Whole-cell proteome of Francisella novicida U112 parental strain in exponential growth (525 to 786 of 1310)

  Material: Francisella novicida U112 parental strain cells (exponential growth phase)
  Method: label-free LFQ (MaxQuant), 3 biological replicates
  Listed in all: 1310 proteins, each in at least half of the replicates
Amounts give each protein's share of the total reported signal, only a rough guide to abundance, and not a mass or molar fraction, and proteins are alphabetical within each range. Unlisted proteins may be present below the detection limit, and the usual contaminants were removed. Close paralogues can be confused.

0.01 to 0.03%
Gene name,Protein id,Protein
ackA,A0Q471,Acetate kinase
alr,A0Q5X2,Alanine racemase
ans,A0Q774,Asparaginase
aroA,A0Q6W2,3-phosphoshikimate 1-carboxyvinyltransferase
aroB,A0Q706,3-dehydroquinate synthase
aroC,A0Q4Z0,Chorismate synthase
bcp,A0Q8P2,thioredoxin-dependent peroxiredoxin
cmk,A0Q6H9,Cytidylate kinase
coq7,A0Q6K1,3-demethoxyubiquinol 3-hydroxylase
cscK,A0Q5M4,fructokinase
cspA,A0Q5V0,"Cold shock protein, DNA-binding"
cysK,A0Q7G8,cysteine synthase
deoC,A0Q896,deoxyribose-phosphate aldolase
dnaA,A0Q3U7,Chromosomal replication initiator protein DnaA
dnaG,A0Q6D7,DNA primase
dnaX,A0Q4B1,DNA polymerase III subunit gamma/tau
dut,A0Q4H7,Deoxyuridine 5'-triphosphate nucleotidohydrolase
dxr,A0Q7Y5,1-deoxy-D-xylulose 5-phosphate reductoisomerase
engB,A0Q6R7,Probable GTP-binding protein EngB
era,A0Q716,GTPase Era
feoA,A0Q7M5,Fe2+ transport system protein A
feoB,A0Q412,Ferrous iron transport protein B
folA,A0Q4H0,Dihydrofolate reductase
folE,A0Q653,GTP cyclohydrolase I
frgA,A0Q8H4,Siderophore biosynthesis protein
FTN_0032,A0Q3X8,Uncharacterized protein
FTN_0034,A0Q3Y0,Uncharacterized protein
FTN_0048,A0Q3Z4,Uncharacterized protein
FTN_0104,A0Q450,Phosphoheptose isomerase
FTN_0117,A0Q463,Ferredoxin
FTN_0118,A0Q464,"Serine peptidase, S49 family"
FTN_0132,A0Q478,Uncharacterized protein
FTN_0137,A0Q483,Uncharacterized protein
FTN_0169,A0Q4B4,UPF0114 protein FTN_0169
FTN_0180,A0Q4C5,Dienelactone hydrolase family protein
FTN_0182,A0Q4C7,ATP-binding cassette (ABC) superfamily protein
FTN_0185,A0Q4D0,Outer membrane protein
FTN_0204,A0Q4E9,MoxR-like ATPase
FTN_0222,A0Q4G7,Uncharacterized protein
FTN_0282,A0Q4M5,Uncharacterized protein
FTN_0287,A0Q4M9,type I site-specific deoxyribonuclease
FTN_0312,A0Q4Q3,Drug:H+ antiporter-1 (DHA1) family protein
FTN_0325,A0Q4R6,Uncharacterized protein
FTN_0326,A0Q4R7,Uncharacterized protein
FTN_0334,A0Q4S5,Uncharacterized protein
FTN_0339,A0Q4T0,Arsenate reductase
FTN_0343,A0Q4T4,Aminotransferase
FTN_0346,A0Q4T7,OmpA family protein
FTN_0400,A0Q4Y8,Uncharacterized protein
FTN_0426,A0Q514,Uncharacterized protein
FTN_0436,A0Q524,Lipolytic enzyme
FTN_0439,A0Q527,Uncharacterized protein
FTN_0477,A0Q558,Uncharacterized protein
FTN_0480,A0Q561,Uncharacterized protein
FTN_0544,A0Q5C4,Uncharacterized protein
FTN_0545,A0Q5C5,"Glycosyl transferase, group 2"
FTN_0573,A0Q5F3,Uncharacterized protein
FTN_0588,A0Q5G8,Asparaginase
FTN_0597,A0Q5H7,Protein-disulfide isomerase
FTN_0604,A0Q5I4,AMP-binding protein
FTN_0615,A0Q5J4,Uncharacterized protein
FTN_0634,A0Q5L2,"Oxidoreductase, short chain dehydrogenase/reductase family"
FTN_0635,A0Q5L3,Serine-type D-Ala-D-Ala carboxypeptidase
FTN_0656,A0Q5N3,"Zn-dependent peptidase, M16 family"
FTN_0684,A0Q5R1,HIT family protein
FTN_0697,A0Q5S4,chorismate mutase
FTN_0698,A0Q5S5,Glutathione peroxidase
FTN_0704,A0Q5T1,site-specific DNA-methyltransferase (adenine-specific)
FTN_0740,A0Q5W6,Uncharacterized protein
FTN_0745,A0Q5X1,Uncharacterized protein
FTN_0777,A0Q603,Uncharacterized protein
FTN_0786,A0Q611,Uncharacterized protein
FTN_0795,A0Q619,Transcriptional regulator
FTN_0808,A0Q631,Acetoacetate decarboxylase
FTN_0821,A0Q644,AMP-binding enzyme
FTN_0826,A0Q649,Aldo/keto reductase family protein
FTN_0828,A0Q651,Uncharacterized protein
FTN_0833,A0Q656,UPF0145 protein FTN_0833
FTN_0848,A0Q671,Amino acid antiporter
FTN_0850,A0Q673,Transcriptional regulator
FTN_0890,A0Q6B3,Uncharacterized protein
FTN_0892,A0Q6B5,Short chain dehydrogenase
FTN_0903,A0Q6C6,Uncharacterized protein
FTN_0910,A0Q6D3,Sugar:cation symporter family protein
FTN_0918,A0Q6E1,Uncharacterized protein
FTN_0919,A0Q6E2,Thioesterase
FTN_0923,A0Q6E6,Uncharacterized protein
FTN_0930,A0Q6F3,Sulfotransferase domain-containing protein
FTN_0940,A0Q6G3,Uncharacterized protein
FTN_0975,A0Q6J8,Uncharacterized protein
FTN_0976,A0Q6J9,ThiF family protein
FTN_0998,A0Q6M1,Potassium channel protein
FTN_1001,A0Q6M4,Thiol:disulfide interchange protein
FTN_1018,A0Q6P0,Aldolase/adducin class II family protein
FTN_1053,A0Q6S5,Uncharacterized protein
FTN_1064,A0Q6T6,PhoH-like protein
FTN_1066,A0Q6T8,Magnesium and cobalt efflux protein CorC
FTN_1069,A0Q6U1,Uncharacterized protein
FTN_1073,A0Q6U5,Endonuclease
FTN_1080,A0Q6V1,Phosphosugar binding protein
FTN_1097,A0Q6W8,Isochorismatase family protein
FTN_1113,A0Q6Y4,Uncharacterized protein
FTN_1119,A0Q6Z0,Uncharacterized protein
FTN_1132,A0Q703,FAD assembly factor SdhE
FTN_1143,A0Q714,D-lactate dehydrogenase (cytochrome)
FTN_1167,A0Q738,Uncharacterized protein
FTN_1178,A0Q749,Short-chain dehydrogenase
FTN_1199,A0Q770,Uncharacterized protein
FTN_1216,A0Q782,Uncharacterized protein
FTN_1229,A0Q795,Cytokinin riboside 5-monophosphate phosphoribohydrolase
FTN_1233,A0Q799,Haloacid dehalogenase-like hydrolase
FTN_1235,A0Q7A1,Uncharacterized protein
FTN_1240,A0Q7A6,BolA family protein
FTN_1242,A0Q7A8,DedA family protein
FTN_1258,A0Q7C4,Dual-action ribosomal maturation protein DarP
FTN_1261,A0Q7C7,Uncharacterized protein
FTN_1267,A0Q7D3,ATP-binding Cassette (ABC) superfamily protein
FTN_1272,A0Q7D8,"Proton-dependent oligopeptide transporter (POT) family protein, di-or tripeptide:H+ symporter"
FTN_1273,A0Q7D9,Long-chain-fatty-acid--CoA ligase
FTN_1276,A0Q7E2,Membrane fusion protein
FTN_1315,A0Q7H6,Uncharacterized protein
FTN_1317,A0Q7H8,Uncharacterized protein
FTN_1372,A0Q7M9,Uncharacterized protein
FTN_1383,A0Q7N8,Carbon-nitrogen hydrolase
FTN_1385,A0Q7P0,Uncharacterized protein
FTN_1408,A0Q7R3,Mg-dependent DNase
FTN_1435,A0Q7T8,Arsenate reductase
FTN_1438,A0Q7U1,Bifunctional protein: 3-hydroxacyl-CoA dehydrogenase/acyl-CoA-binding protein
FTN_1443,A0Q7U6,Nicotinamide phosphoribosyltransferase
FTN_1449,A0Q7V2,penicillin-binding protein activator LpoB
FTN_1468,A0Q7X1,dITP/XTP pyrophosphatase
FTN_1472,A0Q7X5,ADP/GDP-polyphosphate phosphotransferase
FTN_1476,A0Q7X8,Cell division protein ZipA
FTN_1491,A0Q7Z3,site-specific DNA-methyltransferase (adenine-specific)
FTN_1519,A0Q819,Uncharacterized protein
FTN_1522,A0Q822,Subunit of DnaJ/DnaK/GrpE: chaperone with DnaK heat shock protein
FTN_1547,A0Q846,Ancillary SecYEG translocon subunit
FTN_1564,A0Q863,Fatty acid desaturase
FTN_1587,A0Q882,Uncharacterized protein
FTN_1609,A0Q8A4,Membrane fusion protein
FTN_1610,A0Q8A5,"RND efflux transporter, AcrB/AcrD/AcrF family"
FTN_1615,A0Q8A9,Uncharacterized protein
FTN_1624,A0Q8B8,Uncharacterized protein
FTN_1644,A0Q8D7,Uncharacterized protein
FTN_1705,A0Q8J7,"Peptidase, U32 family"
FTN_1738,A0Q8M5,Metal-dependent carboxypeptidase
FTN_1741,A0Q8M8,Uncharacterized protein
FTN_1749,A0Q8N5,Acyltransferase
FTN_1750,A0Q8N6,Acyltransferase
FTN_1757,A0Q8P3,D-isomer specific 2-hydroxyacid dehydrogenase
FTN_1769,A0Q8Q4,"Heat shock protein, HSP20 family"
ftsK,A0Q4N5,DNA translocase FtsK
ftsY,A0Q890,Signal recognition particle receptor FtsY
fur,A0Q8H3,Ferric uptake regulation protein
gabD,A0Q473,Succinate semialdehyde dehydrogenase (NAD(P)+ dependent)
galK,A0Q5R2,Galactokinase
galP2,A0Q5R5,"Galactose-proton symporter, major facilitator superfamily (MFS) transport protein"
galT,A0Q5R3,Galactose-1-phosphate uridylyltransferase
galU,A0Q5V5,UTP--glucose-1-phosphate uridylyltransferase
glgA,A0Q596,Glycogen synthase
glgB,A0Q593,"1,4-alpha-glucan branching enzyme GlgB"
glgC,A0Q595,Glucose-1-phosphate adenylyltransferase
glk,A0Q550,Glucose kinase (Glucokinase)
glpF,A0Q878,Glycerol uptake facilitator protein
glpQ,A0Q6Y5,Glycerophosphoryl diester phosphodiesterase
glsA,A0Q4B6,Glutaminase
gltB,A0Q7M0,Glutamate synthase domain 2
gpsA,A0Q4Y5,Glycerol-3-phosphate dehydrogenase [NAD(P)+]
grxC,A0Q5Y8,Glutaredoxin like protein
gshA,A0Q4M0,Glutamate--cysteine ligase
gshB,A0Q627,Glutathione synthetase
gtrB,A0Q7Q8,Glycosyl transferase
hdc,A0Q6P1,Pyridoxal-dependent decarboxylase
hemA,A0Q845,Glutamyl-tRNA reductase
hemF,A0Q6H6,Oxygen-dependent coproporphyrinogen-III oxidase
hisS,A0Q8F1,Histidine--tRNA ligase
iglD,A0Q7I2,Intracellular growth locus protein D
ipdC,A0Q462,Indolepyruvate decarboxylase
ispB,A0Q6E5,Octaprenyl diphosphate synthase
ispF,A0Q6Y1,"2-C-methyl-D-erythritol 2,4-cyclodiphosphate synthase"
kdpB,A0Q8K9,Potassium-transporting ATPase ATP-binding subunit
kdsB,A0Q5R0,3-deoxy-manno-octulosonate cytidylyltransferase
kdtA,A0Q7X2,3-deoxy-D-manno-octulosonic acid transferase
lepB,A0Q7W7,Signal peptidase I
leuB,A0Q405,3-isopropylmalate dehydrogenase
ligA,A0Q7L0,DNA ligase
lolA,A0Q4N4,Outer-membrane lipoprotein carrier protein
lptD,A0Q5D8,LPS-assembly protein LptD
map,A0Q571,Methionine aminopeptidase
mnmA,A0Q454,tRNA-specific 2-thiouridylase MnmA
mpl,A0Q5B0,UDP-N-acetylmuramate:L-alanyl-gamma-D-glutamyl-meso-diaminopimelate ligase
msbA,A0Q8A1,Lipid exporter (LipidE) family protein
murA,A0Q535,UDP-N-acetylglucosamine 1-carboxyvinyltransferase
mutL,A0Q5F7,DNA mismatch repair protein MutL
mutM,A0Q5I3,Formamidopyrimidine-DNA glycosylase
nadC,A0Q5S0,nicotinate-nucleotide diphosphorylase (carboxylating)
nadK,A0Q7Q7,NAD kinase
nagA,A0Q720,N-acetylglucosamine-6-phosphate deacetylase
nuoA,A0Q8H2,NADH-quinone oxidoreductase subunit A
oppD,A0Q885,Peptide/opine/nickel uptake transporter (PepT) family protein
oppF,A0Q884,Peptide/opine/nickel uptake transporter (PepT) family protein
orn,A0Q414,Oligoribonuclease
oxyR,A0Q6I2,Oxidative stress transcriptional regulator
parA,A0Q521,"Chromosome partition protein A, ATPase"
parC,A0Q573,DNA topoisomerase 4 subunit A
pckA,A0Q5C0,Phosphoenolpyruvate carboxykinase (ATP)
pdpA,A0Q7H0,Uncharacterized protein
pepN,A0Q8Q3,Aminopeptidase N
pgm,A0Q594,"phosphoglucomutase (alpha-D-glucose-1,6-bisphosphate-dependent)"
pheA,A0Q5X4,Prephenate dehydratase
pilQ,A0Q708,Type IV pili secretin component
pilT,A0Q8B6,Type IV pili nucleotide-binding protein
pip,A0Q8L8,Proline iminopeptidase
polA,A0Q899,DNA polymerase I
potF,A0Q5F2,Putrescine-binding periplasmic protein
ppdK,A0Q410,"Pyruvate, phosphate dikinase"
psd,A0Q562,Phosphatidylserine decarboxylase proenzyme
pssA,A0Q4U1,Phosphatidylserine synthase
pta,A0Q472,Phosphate acetyltransferase
purE,A0Q510,N5-carboxyaminoimidazole ribonucleotide mutase
purK,A0Q511,N5-carboxyaminoimidazole ribonucleotide synthase
purU,A0Q5K7,Formyltetrahydrofolate deformylase
pyrC,A0Q3X0,Dihydroorotase
pyrE,A0Q5A9,Orotate phosphoribosyltransferase
rdgC,A0Q615,Recombination-associated protein RdgC
ribAB,A0Q458,"3,4-dihydroxy-2-butanone 4-phosphate synthase"
ribF,A0Q530,Riboflavin biosynthesis protein
ribH,A0Q457,"6,7-dimethyl-8-ribityllumazine synthase"
rimM,A0Q860,Ribosome maturation factor RimM
rlmE,A0Q526,Ribosomal RNA large subunit methyltransferase E
rlmL,A0Q621,Ribosomal RNA large subunit methyltransferase K/L
rlmN,A0Q6H0,Dual-specificity RNA methyltransferase RlmN
rnfB,A0Q6Q6,Iron-sulfur cluster-binding protein
rng,A0Q8R5,Ribonuclease G
rnr,A0Q7W4,Ribonuclease R
rpiA,A0Q756,Ribose-5-phosphate isomerase A
rsmG,A0Q444,Ribosomal RNA small subunit methyltransferase G
rsmH,A0Q5I5,Ribosomal RNA small subunit methyltransferase H
ruvB,A0Q6B4,Holliday junction branch migration complex subunit RuvB
sbcB,A0Q748,Exodeoxyribonuclease I
secY,A0Q4K3,Protein translocase subunit SecY
spoT,A0Q769,"guanosine-3,5-bis(diphosphate) 3-diphosphatase"
sufE,A0Q7N1,Sulfur acceptor protein SufE
sufS,A0Q5X7,Cysteine desulfurase
tdh,A0Q5K3,L-threonine 3-dehydrogenase
tgt,A0Q6X1,Queuine tRNA-ribosyltransferase
thrB,A0Q5A6,Homoserine kinase
thyA,A0Q7B4,Thymidylate synthase
tolB,A0Q4U6,Tol-Pal system protein TolB
tolC,A0Q8J5,"Outer membrane efflux protein, tolC"
tolR,A0Q4U4,Tol-Pal system protein TolR
trhO,A0Q614,tRNA uridine(34) hydroxylase
trmB,A0Q7Q5,tRNA (guanine-N(7)-)-methyltransferase
trmL,A0Q5D4,tRNA (cytidine(34)-2-O)-methyltransferase
ttcA2,A0Q736,tRNA-cytidine(32) 2-sulfurtransferase 2
ubiC,A0Q4X4,Chorismate pyruvate lyase
ubiG,A0Q4R2,Ubiquinone biosynthesis O-methyltransferase
uvrA,A0Q5P3,UvrABC system protein A
uvrB,A0Q747,UvrABC system protein B
wbtP,A0Q7T2,Galactosyl transferase
yhbY,A0Q5D2,RNA-binding protein
yjfH,A0Q5B1,tRNA/rRNA methyltransferase